Amino oxidase (CNAG_01627) in Cryptococcus neoformans

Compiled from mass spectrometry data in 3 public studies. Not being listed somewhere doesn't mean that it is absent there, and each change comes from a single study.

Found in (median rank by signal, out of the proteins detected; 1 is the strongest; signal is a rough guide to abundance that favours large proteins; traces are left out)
- cultured cells: rank 650 of 2700 (3 studies, 640 to 910)

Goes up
- DMEM at 37°C and 5% CO2 vs YPD at 30°C, wild type, in Cryptococcus neoformans KN99 cells: 1.5× (n=4)

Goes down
- hypervirulent isolate UgCl422 vs reference strain KN99α, in Cryptococcus neoformans serotype A strains cultured in YPD broth: 1.6× (n=4)